== Effect of adding dimethylmalonate to 40 µM Fasnall on intracellular metabolites of human BT-474 cells ==

BT-474 breast cancer cells treated with 40 µM Fasnall, introduced as a fatty acid synthase inhibitor but identified here as a respiratory Complex I inhibitor, were compared with cells that also received 5 mM dimethylmalonate for 24 h. Dimethylmalonate delivers malonate, which inhibits succinate dehydrogenase.

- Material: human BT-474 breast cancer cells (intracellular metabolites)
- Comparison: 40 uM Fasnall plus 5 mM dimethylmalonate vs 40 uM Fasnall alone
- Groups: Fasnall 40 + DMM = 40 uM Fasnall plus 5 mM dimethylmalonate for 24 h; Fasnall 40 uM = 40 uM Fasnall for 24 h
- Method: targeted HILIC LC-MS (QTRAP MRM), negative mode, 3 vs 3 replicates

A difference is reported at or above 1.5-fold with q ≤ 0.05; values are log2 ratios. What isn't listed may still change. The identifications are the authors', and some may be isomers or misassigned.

Of 82 compounds compared, 13 were higher and 3 lower in “Fasnall 40 + DMM” than in “Fasnall 40 uM”.

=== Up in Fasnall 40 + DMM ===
Malonic acid: +8.8, 3/3 agree, q=1e-05; Succinic acid or Methylmalonic acid: +5.4, 3/3 agree, q=0.0006; Succinic acid: +5.4, 3/3 agree, q=0.001; Methylmalonic acid: +3.2, 3/3 agree, q=0.02; Cystine: +1.3, 3/3 agree, q=0.04; Citric acid or Isocitric acid: +1.2, 3/3 agree, q=0.04; Glucose: +1.2, 3/3 agree, q=0.02; Mannose: +1.1, 3/3 agree, q=0.02; Citric acid: +1.1, 3/3 agree, q=0.05; Glucono-1,5-lactone: +1.0, 3/3 agree, q=0.04; Isocitric acid: +1.0, 3/3 agree, q=0.04; GMP: +1.0, 3/3 agree, q=0.03; Xanthine: +0.7, 3/3 agree, q=0.02.

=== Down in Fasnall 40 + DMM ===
Glycerol 3-phosphate: -1.9, 3/3 agree, q=0.01; Phosphocreatine: -1.2, 3/3 agree, q=0.04; NAD+: -0.7, 3/3 agree, q=0.04.

Adding dimethylmalonate raises malonic acid and succinic acid sharply even when Complex I is inhibited, as expected from succinate dehydrogenase blockade. Succinic and methylmalonic acid are isomers with overlapping transitions.